TCA cycle and related metabolites in human DIPG XVII glioma cells in standard glutamine-containing medium

DIPG XVII is a patient-derived diffuse intrinsic pontine glioma cell line with the histone H3 K27M mutation, cultured in suspension in regular medium with glucose and glutamine. Cell pellets were profiled by GC-MS for a targeted panel of TCA cycle intermediates, lactate and the amino acids glutamate and aspartate.

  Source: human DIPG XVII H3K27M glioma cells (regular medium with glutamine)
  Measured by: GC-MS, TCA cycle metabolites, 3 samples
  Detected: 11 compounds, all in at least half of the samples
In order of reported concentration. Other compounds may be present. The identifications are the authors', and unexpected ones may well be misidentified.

Lactic acid; Glutamic acid; Aspartic acid; Malic acid; Citric acid; Fumaric acid; Succinic acid; 2-Oxoglutaric acid; 2-Hydroxyglutaric acid; Isocitric acid; cis-Aconitic acid.

Lactate, the end product of glycolysis, is the most abundant compound in this panel, followed by glutamate. The TCA cycle acids such as citrate, succinate and 2-oxoglutarate sit far lower.